== RPA1 Replication protein A 70 kDa DNA-binding subunit in Drosophila melanogaster [Q24492] ==

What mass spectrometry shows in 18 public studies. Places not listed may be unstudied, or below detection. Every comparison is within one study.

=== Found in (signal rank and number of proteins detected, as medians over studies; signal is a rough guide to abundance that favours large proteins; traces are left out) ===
- preblastoderm embryo extract — no. 89 of 2500 (1 study)
- S2 cells (Drosophila melanogaster with Cricket paralysis virus) — no. 240 of 1400 (1 study)
- embryo — no. 260 of 1600 (1 study)
- S2 cells — no. 250 of 1400 (1 study)
- S2R+ cells — no. 470 of 4200 (1 study)
- prepupa — no. 1100 of 6900 (1 study)
- testis — no. 1500 of 5700 (1 study)
- larva — no. 1600 of 5100 (2 studies, 1000 to 2200)
- midgut — no. 1600 of 2400 (1 study)
- whole body — no. 2300 of 4900 (2 studies, 1000 to 3600)
- head — no. 2500 of 5300 (3 studies, 2500 to 2700)

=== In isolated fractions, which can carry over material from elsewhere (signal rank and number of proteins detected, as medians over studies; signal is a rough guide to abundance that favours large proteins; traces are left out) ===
- L2-4 cells, chromatin — no. 140 of 3400 (1 study)
- ovarian somatic cells, chromatin — no. 72 of 690 (1 study)
- L2-4 cells, cytoplasm — no. 260 of 3300 (1 study)
- L2-4 cells, soluble nuclear extract — no. 280 of 3800 (1 study)
- Kc167 cells, nucleus — no. 320 of 3600 (1 study)
- L2-4 cells, membranes — no. 400 of 3900 (1 study)
- embryo, nucleus — no. 580 of 3600 (1 study)
- L2-4 cells, final pellet — no. 780 of 3300 (1 study)

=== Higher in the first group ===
- POLγ exonuclease-deficient mtDNA mutator vs tamas wild-type control [fat body of third instar Drosophila melanogaster larvae]: 1.8-fold (n=4)
- P. entomophila infection (16 h) vs uninfected [dissected guts of adult female Drosophila melanogaster]: 2-fold (n=5)
- RpS3 heterozygous mutant vs wild type [wing imaginal discs of third-instar larvae of Drosophila melanogaster]: 1.9-fold (n=3)

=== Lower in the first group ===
- additional heterozygous Xrp1 M2-73 mutation vs RpS3 heterozygous mutant alone [wing imaginal discs of third-instar larvae of Drosophila melanogaster]: 1.6-fold (n=3)